# Nudt10 Diphosphoinositol polyphosphate phosphohydrolase 3-alpha, Mus musculus

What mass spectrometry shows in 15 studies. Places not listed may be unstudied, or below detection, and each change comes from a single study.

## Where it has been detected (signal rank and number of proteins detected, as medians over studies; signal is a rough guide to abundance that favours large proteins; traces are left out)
- posterior presomitic mesoderm | rank 1500 of 7400 (1 study)
- anterior presomitic mesoderm | rank 1700 of 7500 (1 study)
- somites | rank 1700 of 7500 (1 study)
- cultured hippocampal neurons | rank 1700 of 4400 (1 study)
- corpus callosum | rank 1800 of 4500 (1 study)
- striatum | rank 2500 of 8300 (2 studies)
- brainstem | rank 1600 of 3300 (1 study)
- spinal cord | rank 2100 of 5300 (2 studies, 1700 to 2600)
- cerebellum | rank 2300 of 5200 (2 studies, 1800 to 2900)
- alveolar type 2 cells | rank 2200 of 3700 (1 study)
- cortical astrocytes | rank 3500 of 6500 (1 study)
- retina | rank 3500 of 5800 (1 study)
- kidney | rank 5200 of 11000 (1 study)
- liver | rank 5800 of 11000 (1 study)
- ovary | rank 5500 of 7900 (1 study)

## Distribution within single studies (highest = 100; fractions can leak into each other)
- brain 100, kidney 51, liver 39

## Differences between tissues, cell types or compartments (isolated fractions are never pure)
- GFP-positive interneurons vs GFP-negative cells, both from sham mice — Mus musculus — 2.8-fold higher (n=6)
- GFP-positive interneurons vs GFP-negative cells, both sham — Mus musculus — quantified only in GFP+ sham (n=6)
- kidney vs brain — Mus musculus — 2-fold lower (n=2)
- liver vs brain — Mus musculus — 2.6-fold lower (n=2)